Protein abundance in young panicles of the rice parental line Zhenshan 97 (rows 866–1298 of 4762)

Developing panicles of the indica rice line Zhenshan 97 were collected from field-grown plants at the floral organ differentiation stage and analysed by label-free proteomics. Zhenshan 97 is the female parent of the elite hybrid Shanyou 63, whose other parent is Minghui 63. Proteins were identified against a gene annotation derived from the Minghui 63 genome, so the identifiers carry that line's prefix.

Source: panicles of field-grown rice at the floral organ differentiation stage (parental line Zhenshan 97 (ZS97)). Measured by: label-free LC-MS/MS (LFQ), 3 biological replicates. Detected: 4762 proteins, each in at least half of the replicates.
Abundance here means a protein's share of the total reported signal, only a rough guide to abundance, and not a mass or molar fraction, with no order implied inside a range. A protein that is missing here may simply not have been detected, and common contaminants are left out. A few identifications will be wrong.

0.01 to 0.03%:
OsMH_01T0001400.4 (serine/arginine repetitive matrix protein 5)
OsMH_01T0009300.1 (protein decapping 5)
OsMH_01T0038600.2 (protein SUPPRESSOR OF K(+) TRANSPORT GROWTH DEFECT 1)
OsMH_01T0047000.1 (very-long-chain enoyl-CoA reductase)
OsMH_01T0055100.2
OsMH_01T0077800.1 (glutamine--tRNA ligase)
OsMH_01T0078000.1 (3-N-debenzoyl-2-deoxytaxol N-benzoyltransferase)
OsMH_01T0080800.1 (NADP-dependent malic enzyme, chloroplastic)
OsMH_01T0082500.1 (mitochondrial-processing peptidase subunit alpha)
OsMH_01T0089600.2 (phosphoribosylaminoimidazole carboxylase, chloroplastic isoform X2)
OsMH_01T0119800.1 (zinc phosphodiesterase ELAC protein 2 isoform X1)
OsMH_01T0140200.1 (topless-related protein 2 isoform X1)
OsMH_01T0143900.1 (probable U6 snRNA-associated Sm-like protein LSm4)
OsMH_01T0152600.1 (UBP1-associated protein 2A)
OsMH_01T0152800.1 (la-related protein 1A isoform X1)
OsMH_01T0153400.1 (uncharacterized isomerase BH0283 isoform X1)
OsMH_01T0154400.1 (protein SAD1/UNC-84 domain protein 1)
OsMH_01T0156900.1 (peroxidase 24)
OsMH_01T0157800.1 (NEDD8-activating enzyme E1 catalytic subunit)
OsMH_01T0185300.1 (nodal modulator 1)
OsMH_01T0196700.1 (malignant T-cell-amplified sequence 1 homolog)
OsMH_01T0200200.1 (caffeoylshikimate esterase)
OsMH_01T0205800.1 (suppressor of mec-8 and unc-52 protein homolog 1)
OsMH_01T0211100.1 (ubiquitin-40S ribosomal protein S27a-1)
OsMH_01T0219900.1 (protein disulfide isomerase-like 2-2)
OsMH_01T0236200.3 (glyoxysomal fatty acid beta-oxidation multifunctional protein MFP-a)
OsMH_01T0308600.2 (chaperone protein dnaJ 15)
OsMH_01T0348500.1 (DEAD-box ATP-dependent RNA helicase 40 isoform X1)
OsMH_01T0359200.5 (probable zinc protease PqqL isoform X2)
OsMH_01T0371400.1 (carbamoyl-phosphate synthase large chain, chloroplastic)
OsMH_01T0373500.2 (ATP-dependent zinc metalloprotease FTSH 4, mitochondrial)
OsMH_01T0373900.4 (protein ROOT HAIR DEFECTIVE 3)
OsMH_01T0389400.1 (50S ribosomal protein L25)
OsMH_01T0404200.1 (transcriptional corepressor LEUNIG)
OsMH_01T0442500.1 (malate dehydrogenase, mitochondrial)
OsMH_01T0456000.1 (ribokinase)
OsMH_01T0477000.1 (phytochrome-associated serine/threonine-protein phosphatase)
OsMH_01T0491700.1 (glycine dehydrogenase (decarboxylating), mitochondrial)
OsMH_01T0495600.1 (mitochondrial outer membrane protein porin 4)
OsMH_01T0508600.1 (piriformospora indica-insensitive protein 2)
OsMH_01T0520300.3 (kinesin-4)
OsMH_01T0528000.1 (reticulon-4-interacting protein 1, mitochondrial)
OsMH_01T0531300.1 (calcyclin-binding protein)
OsMH_01T0536400.1 (malonate--CoA ligase isoform X2)
OsMH_01T0543400.2 (double-stranded RNA-binding protein 1 isoform X1)
OsMH_01T0543600.3 (transcription initiation factor IIF subunit beta isoform X2)
OsMH_01T0582400.2 (probable inactive serine/threonine-protein kinase scy1)
OsMH_01T0603900.1 (pumilio homolog 1)
OsMH_01T0612100.1 (glycerol-3-phosphate 2-O-acyltransferase 6)
OsMH_01T0613500.1 (nuclear pore complex protein NUP62)
OsMH_01T0618000.2 (sorting nexin 1)
OsMH_01T0629300.3 (beta-galactosidase 3)
OsMH_01T0640600.3 (probable phosphoribosylformylglycinamidine synthase, chloroplastic/mitochondrial isoform X2[Oryza sativa Japonica Group])
OsMH_01T0641300.1 (signal recognition particle subunit SRP72)
OsMH_01T0646200.1 (calreticulin-3)
OsMH_01T0658600.4 (DEAD-box ATP-dependent RNA helicase 30)
OsMH_01T0672200.5 (ubiquitin-conjugating enzyme E2 27)
OsMH_01T0702600.1 (ubiquitin-fold modifier 1)
OsMH_01T0705600.1 (5-oxoprolinase)
OsMH_01T0710200.1 (cytochrome b5-like)
OsMH_01T0710500.1 (pumilio homolog 1)
OsMH_01T0716800.1 (monothiol glutaredoxin-S1, mitochondrial)
OsMH_02T0004600.1 (protein transport protein SEC16B homolog)
OsMH_02T0010500.1 (60S ribosomal protein L37-1-like)
OsMH_02T0019500.1 (eukaryotic translation initiation factor 3 subunit J)
OsMH_02T0024400.1 (ER membrane protein complex subunit 2)
OsMH_02T0042900.1 (26S proteasome non-ATPase regulatory subunit 2 homolog A)
OsMH_02T0043000.1
OsMH_02T0053100.1 (EH domain-containing protein 1)
OsMH_02T0061300.8 (RNA-binding protein 5 isoform X1)
OsMH_02T0064800.1 (glycine cleavage system H protein 2, mitochondrial)
OsMH_02T0068900.1 (succinate-semialdehyde dehydrogenase, mitochondrial)
OsMH_02T0072500.2 (probable small nuclear ribonucleoprotein F)
OsMH_02T0086000.1 (protein FLX-like 2)
OsMH_02T0087600.1 (zinc finger CCCH domain-containing protein 14)
OsMH_02T0088100.1 (TBCC domain-containing protein 1)
OsMH_02T0101000.1 (plastidic ATP/ADP-transporter)
OsMH_02T0102100.2 (leucine-rich repeat extensin-like protein 5 isoform X1)
OsMH_02T0124700.1 (citrate synthase 3, peroxisomal)
OsMH_02T0168600.1 (40S ribosomal protein S3a-like)
OsMH_02T0172000.1 (dipeptidyl aminopeptidase 4)
OsMH_02T0177600.2 (protein PAT1 homolog 1)
OsMH_02T0189700.1 (guanylate-binding protein 4)
OsMH_02T0222800.1 (probable 4-hydroxy-tetrahydrodipicolinate reductase 1, chloroplastic)
OsMH_02T0227100.1 (eukaryotic translation initiation factor 4B3)
OsMH_02T0300000.1 (inner centromere protein B)
OsMH_02T0315800.1 (cytochrome b-c1 complex subunit Rieske, mitochondrial)
OsMH_02T0330200.1 (pyrophosphate-energized membrane proton pump 3 isoform X1)
OsMH_02T0386900.3 (pre-mRNA-splicing factor ISY1 homolog)
OsMH_02T0397300.1 (adenine phosphoribosyltransferase 4)
OsMH_02T0408100.3 (phenylalanine ammonia-lyase)
OsMH_02T0411200.1 (F-box protein At5g07610)
OsMH_02T0420500.1 (thioredoxin M1, chloroplastic)
OsMH_02T0443900.1 (dehydrin COR410)
OsMH_02T0469300.1 (ATPase family AAA domain-containing protein 3-B)
OsMH_02T0478700.1 (zinc-finger homeodomain protein 7)
OsMH_02T0488300.1 (clustered mitochondria protein isoform X2)
OsMH_02T0507000.1 (dihydropyrimidine dehydrogenase (NADP(+)), chloroplastic)
OsMH_02T0532600.1 (soluble inorganic pyrophosphatase 6, chloroplastic)
OsMH_02T0535600.1 (glucan endo-1,3-beta-glucosidase 12)
OsMH_02T0538900.1 (replication factor C subunit 3)
OsMH_02T0540700.2 (growth-regulating factor 1)
OsMH_02T0544500.1 (20 kDa chaperonin, chloroplastic)
OsMH_02T0550600.1 (mitogen-activated protein kinase kinase 5)
OsMH_02T0563800.1 (N-alpha-acetyltransferase 35, NatC auxiliary subunit-like isoform X3)
OsMH_02T0571200.1 (F-box protein PP2-B10)
OsMH_02T0575500.1 (3-ketoacyl-CoA thiolase 2, peroxisomal)
OsMH_02T0581200.1 (AT-hook motif nuclear-localized protein 9)
OsMH_02T0583700.1 (splicing factor 3B subunit 2)
OsMH_02T0584900.1 (replication protein A 32 kDa subunit A)
OsMH_02T0591400.1 (nuclear cap-binding protein subunit 2)
OsMH_03T0010100.1 (AP-2 complex subunit alpha-2)
OsMH_03T0026900.2 (ubiquitin domain-containing protein DSK2a)
OsMH_03T0036800.1 (chaperonin CPN60-1, mitochondrial)
OsMH_03T0039600.1 (BRCA1-associated RING domain protein 1)
OsMH_03T0053800.3 (glutathione reductase, chloroplastic)
OsMH_03T0055600.1 (beta-galactosidase 5)
OsMH_03T0057300.1 (serine/threonine-protein phosphatase PP2A-4 catalytic subunit-like)
OsMH_03T0064300.1 (omega-amidase, chloroplastic)
OsMH_03T0069600.3 (40S ribosomal protein SA)
OsMH_03T0073600.1 (protein DCL, chloroplastic)
OsMH_03T0079100.1 (NADH dehydrogenase [ubiquinone] 1 alpha subcomplex subunit 13-B)
OsMH_03T0084500.3 (COP9 signalosome complex subunit 4)
OsMH_03T0101000.1 (26S proteasome non-ATPase regulatory subunit 13 homolog B)
OsMH_03T0107400.1 (probable inactive receptor kinase At1g48480)
OsMH_03T0125200.1 (subtilisin-like protease SBT1.6)
OsMH_03T0128700.2 (brefeldin A-inhibited guanine nucleotide-exchange protein 2)
OsMH_03T0130000.1
OsMH_03T0139500.1 (beta-galactosidase 6)
OsMH_03T0140200.3 (imidazole glycerol phosphate synthase hisHF, chloroplastic)
OsMH_03T0146500.1 (splicing factor 3A subunit 2)
OsMH_03T0149000.1 (LIM domain-containing protein WLIM2a)
OsMH_03T0149100.2 (cytosolic enolase 3)
OsMH_03T0157700.1 (oxysterol-binding protein-related protein 3C)
OsMH_03T0159800.1 (heat shock cognate 70 kDa protein 2)
OsMH_03T0166300.1 (protein MODIFIER OF SNC1 11 isoform X1)
OsMH_03T0170800.6 (carbon catabolite-derepressing protein kinase)
OsMH_03T0176600.1 (eukaryotic translation initiation factor 2 subunit alpha)
OsMH_03T0178300.1 (U2 small nuclear ribonucleoprotein B isoform X1)
OsMH_03T0188100.2 (adenylosuccinate lyase)
OsMH_03T0188400.1 (probable pre-mRNA-splicing factor ATP-dependent RNA helicase DEAH3 isoform X1)
OsMH_03T0196500.1 (mitochondrial import receptor subunit TOM40-1)
OsMH_03T0200900.3 (zinc finger CCCH domain-containing protein 23 isoform X2)
OsMH_03T0204000.1 (receptor-like protein kinase FERONIA)
OsMH_03T0215000.5 (LOW QUALITY PROTEIN: nuclear cap-binding protein subunit 1-like)
OsMH_03T0261300.3 (uric acid degradation bifunctional protein TTL isoform X1)
OsMH_03T0266900.2 (pre-mRNA-processing factor 17)
OsMH_03T0276800.1 (elongation factor 1-delta 2)
OsMH_03T0279400.2 (transcription initiation factor TFIID subunit 9)
OsMH_03T0289600.1 (putative G3BP-like protein)
OsMH_03T0295600.2 (chaperone protein ClpB2, chloroplastic)
OsMH_03T0350000.1 (probable dolichyl-diphosphooligosaccharide--protein glycosyltransferase subunit 3)
OsMH_03T0351900.1 (DEAD-box ATP-dependent RNA helicase 34)
OsMH_03T0391000.1 (protein DEK)
OsMH_03T0394400.1 (peptidyl-prolyl cis-trans isomerase E)
OsMH_03T0425600.2 (flowering locus K homology domain)
OsMH_03T0426600.1 (probable prefoldin subunit 4)
OsMH_03T0433900.1 (histone-binding protein MSI1 homolog)
OsMH_03T0436400.1 (ornithine aminotransferase, mitochondrial)
OsMH_03T0461200.1 (guanine nucleotide-binding protein subunit beta)
OsMH_03T0496300.1 (basic blue protein)
OsMH_03T0497800.1 (phosphatidylinositol 4-kinase alpha 1)
OsMH_03T0498900.1 (probable inactive receptor kinase RLK902)
OsMH_03T0531100.1 (probable ATP-dependent RNA helicase ddx17 isoform X2)
OsMH_03T0532700.1 (beta-glucosidase BoGH3B)
OsMH_03T0539300.1 (alpha-1,4 glucan phosphorylase L isozyme, chloroplastic/amyloplastic)
OsMH_03T0551000.1 (NADH-ubiquinone oxidoreductase subunit 8)
OsMH_03T0591100.4 (NEDD8-activating enzyme E1 regulatory subunit isoform X1)
OsMH_03T0593700.2 (hsp70 nucleotide exchange factor fes1 isoform X2)
OsMH_03T0600900.1 (huntingtin-interacting protein K)
OsMH_03T0601100.1 (galactokinase)
OsMH_03T0622600.1 (sucrose nonfermenting 4-like protein)
OsMH_03T0627700.1 (switch-associated protein 70)
OsMH_04T0005400.1 (arginase 1, mitochondrial)
OsMH_04T0038200.1 (V-type proton ATPase subunit F)
OsMH_04T0075500.1 (LOW QUALITY PROTEIN: pentatricopeptide repeat-containing protein At2g15690)
OsMH_04T0172600.1 (ER membrane protein complex subunit 8/9 homolog)
OsMH_04T0277400.3 (dynamin-related protein 3B isoform X2)
OsMH_04T0278400.1 (stearoyl-[acyl-carrier-protein] 9-desaturase 5, chloroplastic)
OsMH_04T0279600.1 (ankyrin repeat and SAM domain-containing protein 6)
OsMH_04T0301600.1 (serine carboxypeptidase-like 45)
OsMH_04T0328600.1 (serine/threonine-protein kinase SAPK7)
OsMH_04T0330700.5 (probable L-ascorbate peroxidase 7, chloroplastic)
OsMH_04T0335400.1 (CLPTM1-like membrane protein cnrB)
OsMH_04T0339200.1 (probable signal peptidase complex subunit 2)
OsMH_04T0350300.1 (ABC transporter B family member 19)
OsMH_04T0355400.1 (peroxidase 31)
OsMH_04T0356000.1 (MLP-like protein 423)
OsMH_04T0358300.1 (ras-related protein Rab-2-B)
OsMH_04T0370000.1 (very-long-chain 3-oxoacyl-CoA reductase 1)
OsMH_04T0371100.1 (26S proteasome non-ATPase regulatory subunit 6)
OsMH_04T0371500.1 (cytosolic Fe-S cluster assembly factor NBP35 isoform X2)
OsMH_04T0382000.1 (6,7-dimethyl-8-ribityllumazine synthase, chloroplastic)
OsMH_04T0464200.3 (AT-hook motif nuclear-localized protein 10)
OsMH_04T0476200.1 (60S ribosomal protein L7-3)
OsMH_04T0479200.1 (nuclear pore complex protein NUP88)
OsMH_04T0481300.1 (oxygen-dependent coproporphyrinogen-III oxidase, chloroplastic)
OsMH_04T0482700.2 (coatomer subunit epsilon-1)
OsMH_04T0504100.8 (MICOS complex subunit mic60)
OsMH_04T0509500.1 (3-oxoacyl-[acyl-carrier-protein] synthase 3 A, chloroplastic)
OsMH_04T0515400.1 (probable inactive receptor kinase At5g67200)
OsMH_04T0522800.4 (putative glucose-6-phosphate 1-epimerase)
OsMH_04T0527200.1 (protein IQ-DOMAIN 32)
OsMH_04T0529600.1 (zinc finger CCCH domain-containing protein 31)
OsMH_04T0533100.1 (methylthioribose kinase 1)
OsMH_04T0533300.1 (oryzain beta chain)
OsMH_04T0534000.1 (plant UBX domain-containing protein 7)
OsMH_04T0534100.1 (trihelix transcription factor ASR3)
OsMH_04T0541500.1 (stem-specific protein TSJT1)
OsMH_04T0546000.3 (DNA mismatch repair protein MSH3 isoform X1)
OsMH_04T0548400.1 (nudix hydrolase 26, chloroplastic)
OsMH_04T0550800.1 (cationic peroxidase SPC4)
OsMH_05T0002600.1 (putative ankyrin repeat protein RF_0381)
OsMH_05T0009600.1 (outer envelope pore protein 16, chloroplastic)
OsMH_05T0011600.1 (actin-depolymerizing factor 7)
OsMH_05T0025800.1 (glutamate--cysteine ligase A, chloroplastic)
OsMH_05T0029800.1 (nitrogen regulatory protein P-II homolog)
OsMH_05T0033000.3 (LOW QUALITY PROTEIN: aspartic proteinase-like)
OsMH_05T0034600.2 (RNA-binding protein 8A)
OsMH_05T0041300.1 (proline-rich protein 36 isoform X1)
OsMH_05T0041800.2 (cullin-1)
OsMH_05T0043100.1 (histidine--tRNA ligase, cytoplasmic)
OsMH_05T0046700.4 (kinesin-13A)
OsMH_05T0048200.1 (dnaJ protein ERDJ3B)
OsMH_05T0048400.1 (dihydrolipoyl dehydrogenase 1, chloroplastic)
OsMH_05T0050700.1 (dihydrolipoyl dehydrogenase, mitochondrial)
OsMH_05T0075300.1 (glutamine--tRNA ligase)
OsMH_05T0087400.2 (probable tRNA N6-adenosine threonylcarbamoyltransferase)
OsMH_05T0120200.1 (ER membrane protein complex subunit 1)
OsMH_05T0163700.1 (protein SAD1/UNC-84 domain protein 1)
OsMH_05T0174600.1 (E3 ubiquitin-protein ligase hel2)
OsMH_05T0199900.1 (cytochrome c1-2, heme protein, mitochondrial)
OsMH_05T0214500.2 (small nuclear ribonucleoprotein Sm D2-like)
OsMH_05T0218900.2 (long chain acyl-CoA synthetase 8)
OsMH_05T0237000.1 (chaperone protein DnaJ isoform X1)
OsMH_05T0252500.1 (ran-binding protein 1 homolog c)
OsMH_05T0286300.1 (annexin D4)
OsMH_05T0327200.2 (protein QUIRKY)
OsMH_05T0339300.1 (cell division protein FtsZ homolog 2-2, chloroplastic)
OsMH_05T0349900.2 (delta-1-pyrroline-5-carboxylate synthase)
OsMH_05T0352800.1 (ATP-dependent zinc metalloprotease FTSH 8, mitochondrial)
OsMH_05T0354200.1 (probable mediator of RNA polymerase II transcription subunit 37c)
OsMH_05T0378300.2 (60S ribosomal protein L30)
OsMH_05T0389400.1 (secretory carrier-associated membrane protein 3)
OsMH_05T0400400.1 (proline iminopeptidase isoform X1)
OsMH_05T0402300.1 (ras-related protein Rab7 isoform X2)
OsMH_05T0408100.1 (hexokinase-5)
OsMH_05T0409400.1 (ATP-dependent 6-phosphofructokinase 6)
OsMH_05T0410000.2 (reticulon-like protein B1)
OsMH_05T0435800.1 (T-complex protein 1 subunit beta)
OsMH_05T0442100.1 (guanylate-binding protein 2)
OsMH_05T0451500.1 (ketol-acid reductoisomerase, chloroplastic)
OsMH_05T0456700.4 (glucose-1-phosphate adenylyltransferase large subunit, chloroplastic/amyloplastic)
OsMH_05T0467900.1 (DNA damage-binding protein 1a isoform X1)
OsMH_05T0468500.1 (V-type proton ATPase subunit C)
OsMH_05T0470600.1 (nucleoside diphosphate kinase 3)
OsMH_05T0474700.2 (programmed cell death protein 5)
OsMH_06T0005300.1 (probable polygalacturonase)
OsMH_06T0028300.1 (3-phosphoshikimate 1-carboxyvinyltransferase 2)
OsMH_06T0041900.3 (nucleosome assembly protein 1)
OsMH_06T0044600.1 (ATP-dependent 6-phosphofructokinase 3)
OsMH_06T0047200.1 (mitogen-activated protein kinase 1)
OsMH_06T0055300.1 (proline iminopeptidase, partial)
OsMH_06T0083300.3 (20 kDa chaperonin, chloroplastic isoform X2)
OsMH_06T0101700.1 (GEM-like protein 1)
OsMH_06T0104900.1 (annexin D1)
OsMH_06T0134100.1 (chromatin structure-remodeling complex protein SYD isoform X2)
OsMH_06T0135000.1 (glucose-6-phosphate isomerase, cytosolic B)
OsMH_06T0147300.1 (asparagine synthetase [glutamine-hydrolyzing] 2)
OsMH_06T0185800.1 (39S ribosomal protein L46, mitochondrial)
OsMH_06T0190100.1 (nuclear pore complex protein NUP155)
OsMH_06T0220600.1 (protein decapping 5)
OsMH_06T0273200.1 (probable aquaporin TIP2-2)
OsMH_06T0313100.1
OsMH_06T0314400.1 (protein DJ-1 homolog A)
OsMH_06T0365500.2 (probable histone deacetylase 19)
OsMH_06T0373500.1 (3-hydroxyisobutyryl-CoA hydrolase-like protein 3, mitochondrial isoform X1)
OsMH_06T0383800.2 (protein WAVE-DAMPENED 2 isoform X2)
OsMH_06T0393400.1 (zinc finger CCCH domain-containing protein 44)
OsMH_06T0415600.1 (ER membrane protein complex subunit 7 homolog)
OsMH_06T0441500.1 (tubulin beta-3 chain)
OsMH_06T0449400.1 (cytochrome P450 77A3)
OsMH_06T0455800.1 (EH domain-containing protein 1)
OsMH_06T0464000.1 (DNA-directed RNA polymerases II, IV and V subunit 8B)
OsMH_06T0468300.2 (UDP-sugar pyrophosphorylase)
OsMH_06T0486500.1 (serine/arginine-rich splicing factor SR45a)
OsMH_06T0492500.1 (protease 2 isoform X1)
OsMH_06T0492700.1 (coiled-coil domain-containing protein 12)
OsMH_07T0007400.1 (glutamate--glyoxylate aminotransferase 2)
OsMH_07T0011700.2 (blue copper protein)
OsMH_07T0020300.1 (protein HGV2)
OsMH_07T0042400.1 (ferredoxin--NADP reductase, embryo isozyme, chloroplastic)
OsMH_07T0053500.1 (outer envelope protein 61)
OsMH_07T0056500.1 (ubiquitin carboxyl-terminal hydrolase 12 isoform X1)
OsMH_07T0060200.1 (small nuclear ribonucleoprotein-associated protein N)
OsMH_07T0064700.1 (DNA-directed RNA polymerases II, IV and V subunit 11)
OsMH_07T0073500.1 (tryptophan synthase alpha chain)
OsMH_07T0085300.1 (HIPL1 protein)
OsMH_07T0086300.1 (vesicle-associated membrane protein 721)
OsMH_07T0093200.1 (coatomer subunit gamma-2)
OsMH_07T0132300.1 (THO complex subunit 4A isoform X1)
OsMH_07T0218200.1 (glucose-6-phosphate 1-dehydrogenase 2, chloroplastic)
OsMH_07T0278400.1 (growth-regulating factor 11)
OsMH_07T0308700.1 (NAD-dependent malic enzyme 62 kDa isoform, mitochondrial)
OsMH_07T0317600.2 (serine/threonine-protein kinase svkA)
OsMH_07T0325400.6 (polyadenylate-binding protein RBP45)
OsMH_07T0327600.2 (microtubule-associated protein SPIRAL2-like)
OsMH_07T0353300.1 (isopentenyl-diphosphate Delta-isomerase I)
OsMH_07T0390800.1 (eukaryotic peptide chain release factor subunit 1-3)
OsMH_07T0399500.1 (probable mitochondrial saccharopine dehydrogenase-like oxidoreductase At5g39410)
OsMH_07T0402100.1 (ribosome biogenesis protein WDR12 homolog)
OsMH_07T0404900.1 (ras GTPase-activating protein-binding protein 2)
OsMH_07T0410300.2 (probable small nuclear ribonucleoprotein G)
OsMH_07T0410800.3 (armadillo repeat-containing protein LFR)
OsMH_07T0416300.2 (3-oxoacyl-[acyl-carrier-protein] synthase II, chloroplastic)
OsMH_07T0437100.1 (xylulose kinase)
OsMH_07T0450800.1 (ferredoxin-dependent glutamate synthase, chloroplastic)
OsMH_07T0459800.5 (probable histone-arginine methyltransferase CARM1 isoform X1)
OsMH_07T0469900.4 (zinc finger CCCH domain-containing protein 53)
OsMH_07T0472600.1 (nuclear pore complex protein NUP214)
OsMH_07T0482600.4 (cytochrome b-c1 complex subunit 7-like)
OsMH_08T0001400.2 (nicalin isoform X1)
OsMH_08T0010800.1 (succinate dehydrogenase subunit 6, mitochondrial)
OsMH_08T0015200.1 (COP9 signalosome complex subunit 3)
OsMH_08T0032500.2 (probable NAD(P)H dehydrogenase (quinone) FQR1-like 1)
OsMH_08T0045600.1 (small nuclear ribonucleoprotein E-like)
OsMH_08T0049200.1 (vesicle-associated protein 1-3)
OsMH_08T0050300.1 (vesicle-associated protein 1-2)
OsMH_08T0050500.1 (60S ribosomal protein L34)
OsMH_08T0079200.1 (polyadenylate-binding protein RBP45 isoform X1)
OsMH_08T0135000.1 (villin-4)
OsMH_08T0142800.1 (cell wall integrity protein scw1)
OsMH_08T0217100.1 (indole-3-glycerol phosphate synthase, chloroplastic)
OsMH_08T0301600.1 (aminopeptidase M1-B)
OsMH_08T0302200.1 (elongation factor Ts, mitochondrial)
OsMH_08T0325800.1 (betaine aldehyde dehydrogenase 2)
OsMH_08T0329000.3 (THO complex subunit 4D isoform X2)
OsMH_08T0388700.1 (heterogeneous nuclear ribonucleoprotein A0)
OsMH_08T0389600.1 (elongator complex protein 2)
OsMH_08T0392600.1 (transmembrane 9 superfamily member 12)
OsMH_08T0407200.3 (AT-hook motif nuclear-localized protein 10)
OsMH_08T0407400.3 (cyclin-dependent kinase B2-1)
OsMH_08T0409900.4 (serrate RNA effector molecule)
OsMH_08T0415000.1 (chaperone protein dnaJ 10)
OsMH_08T0422200.1 (60S ribosomal protein L17)
OsMH_08T0424100.3 (non-specific lipid transfer protein GPI-anchored 1 isoform X2)
OsMH_08T0433800.1 (transcription factor VIP1)
OsMH_08T0443600.1 (transmembrane 9 superfamily member 8)
OsMH_08T0447400.1 (peptidyl-prolyl cis-trans isomerase CYP18-2)
OsMH_09T0010500.1 (DNA-directed RNA polymerases II, IV and V subunit 3)
OsMH_09T0064200.1 (nitrile-specifier protein 5)
OsMH_09T0125900.2 (bifunctional aspartokinase/homoserine dehydrogenase 2, chloroplastic)
OsMH_09T0131300.1 (transcription initiation factor TFIID subunit 15 isoform X1)
OsMH_09T0173400.1 (eukaryotic translation initiation factor 5)
OsMH_09T0186000.1 (cysteine desulfurase, mitochondrial)
OsMH_09T0192700.4 (proton pump-interactor 1)
OsMH_09T0236000.1 (annexin D5)
OsMH_09T0250800.1 (probable methyltransferase PMT2)
OsMH_09T0286300.1 (probable N-succinyldiaminopimelate aminotransferase DapC)
OsMH_09T0290900.1 (zinc-binding alcohol dehydrogenase domain-containing protein 2)
OsMH_09T0298000.1 (phosphoribosylaminoimidazole-succinocarboxamide synthase, chloroplastic)
OsMH_09T0314400.2 (cytochrome c1)
OsMH_09T0323100.5 (methyl-CpG-binding domain-containing protein 2)
OsMH_09T0337800.2 (putidaredoxin)
OsMH_09T0347500.1 (probable 6-phosphogluconolactonase 4, chloroplastic)
OsMH_09T0357200.1 (histone-binding protein MSI1 homolog isoform X1)
OsMH_09T0381100.2 (polyadenylation and cleavage factor homolog 4)
OsMH_09T0385400.1 (probable protein arginine N-methyltransferase 1)
OsMH_10T0050100.1 (wall-associated receptor kinase 2)
OsMH_10T0149600.1 (ATP synthase subunit gamma, mitochondrial)
OsMH_10T0181600.1 (vacuolar-sorting receptor 3)
OsMH_10T0206900.1 (protein CutA 1, chloroplastic)
OsMH_10T0231500.2 (phenylalanine--tRNA ligase alpha subunit, cytoplasmic)
OsMH_10T0234000.2 (uncharacterized oxidoreductase At4g09670)
OsMH_10T0244800.2 (acylamino-acid-releasing enzyme isoform X1)
OsMH_10T0262400.1 (RNA-binding protein 39)
OsMH_10T0284100.1 (WD repeat-containing protein 70)
OsMH_10T0285300.1 (60S ribosomal protein L21-2)
OsMH_10T0286900.1 (eukaryotic translation initiation factor isoform 4E-2)
OsMH_10T0300300.1 (transcription factor BTF3 homolog 4)
OsMH_10T0305300.1 (probable prefoldin subunit 5)
OsMH_10T0311200.1 (KH domain-containing protein At4g18375)
OsMH_10T0315200.1 (microtubule-associated protein RP/EB family member 1C)
OsMH_10T0318800.1 (NAD-dependent malic enzyme 59 kDa isoform, mitochondrial isoform X1)
OsMH_10T0329400.1 (cytochrome b5)
OsMH_10T0342900.1 (mitogen-activated protein kinase 6)
OsMH_10T0352000.1 (zinc finger protein GIS2)
OsMH_10T0361300.4 (CCR4-NOT transcription complex subunit 1)
OsMH_10T0361300.9 (CCR4-NOT transcription complex subunit 1)
OsMH_10T0371000.1 (dynamin-related protein 1E)
OsMH_10T0375100.2 (AT-hook motif nuclear-localized protein 10)
OsMH_10T0383100.1 (receptor-interacting serine/threonine-protein kinase 4)
OsMH_11T0005300.2 (ferritin-1, chloroplastic)
OsMH_11T0006500.1 (probable leucine-rich repeat receptor-like protein kinase IMK3)
OsMH_11T0039600.1 (protein TRAUCO)
OsMH_11T0046700.1 (mRNA-decapping enzyme-like protein)
OsMH_11T0059300.1 (calcium-dependent protein kinase SK5)
OsMH_11T0068100.1 (transmembrane 9 superfamily member 1)
OsMH_11T0082400.1 (ADP-ribosylation factor-binding protein GGA3)
OsMH_11T0087300.4 (transcriptional corepressor SEUSS)
OsMH_11T0097000.1 (DAG protein, chloroplastic)
OsMH_11T0127300.1 (protein FAM136A)
OsMH_11T0186800.4 (protein krasavietz)
OsMH_11T0263600.2 (bifunctional dihydrofolate reductase-thymidylate synthase isoform X1)
OsMH_11T0297000.2 (serine carboxypeptidase-like 45)
OsMH_11T0300500.1 (obtusifoliol 14-alpha demethylase)
OsMH_11T0381900.1 (splicing factor U2af large subunit A)
OsMH_11T0411000.1 (auxin-repressed 12.5 kDa protein)
OsMH_11T0455400.2 (glucan endo-1,3-beta-glucosidase)
OsMH_11T0458100.1 (mitochondrial uncoupling protein 1)
OsMH_12T0006200.1 (PRA1 family protein B2)
OsMH_12T0013700.1
OsMH_12T0015700.1 (LOW QUALITY PROTEIN: vacuolar-sorting receptor 1)
OsMH_12T0025100.1 (aladin)
OsMH_12T0026800.1 (G-rich sequence factor 1 isoform X1)
OsMH_12T0034100.1 (L-galactono-1,4-lactone dehydrogenase 2, mitochondrial)
OsMH_12T0043300.1 (60S ribosomal protein L26-1)
OsMH_12T0079400.1 (protein SUPPRESSOR OF GENE SILENCING 3 homolog)
OsMH_12T0107300.1 (adenylate kinase 3)
OsMH_12T0143400.1 (ruBisCO large subunit-binding protein subunit alpha, chloroplastic)
OsMH_12T0190300.1 (E3 ubiquitin-protein ligase UPL2)
OsMH_12T0191100.3 (beta-galactosidase 15)
OsMH_12T0191600.2 (protein transport protein Sec24-like At4g32640)
OsMH_12T0223000.1 (nuclear pore complex protein NUP1)
OsMH_12T0237400.1 (5-methylthioadenosine/S-adenosylhomocysteine deaminase)
OsMH_12T0281500.1 (LOW QUALITY PROTEIN: probable 2,3-bisphosphoglycerate-independent phosphoglycerate mutase[Oryza sativa Japonica Group])
OsMH_12T0286300.1 (tryptophan--tRNA ligase, cytoplasmic)
OsMH_12T0314100.1 (mitochondrial import inner membrane translocase subunit Tim9)
OsMH_12T0330500.1
OsMH_12T0351500.1 (nucleolar and coiled-body phosphoprotein 1)
OsMH_12T0354200.1 (pyruvate dehydrogenase E1 component subunit beta-3, chloroplastic)
OsMH_12T0355200.1 (serine/threonine-protein phosphatase BSL2 homolog)
OsMH_12T0368700.1 (ankyrin repeat, PH and SEC7 domain containing protein secG)